**Glycine max rps16 – Small ribosomal subunit protein bS16c**

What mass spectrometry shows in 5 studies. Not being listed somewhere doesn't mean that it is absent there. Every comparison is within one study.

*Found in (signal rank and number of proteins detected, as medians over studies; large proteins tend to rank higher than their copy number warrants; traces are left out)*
- leaf	no. 1200 of 1900 (3 studies, 860 to 1700)
- alternative protein food	no. 1900 of 4300 (1 study)
- radicle	no. 1700 of 3100 (1 study)

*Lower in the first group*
- low phosphate vs high phosphate — first trifoliate leaves of soybean (Williams 82) seedlings grown hydroponically — 2.2× (n=3)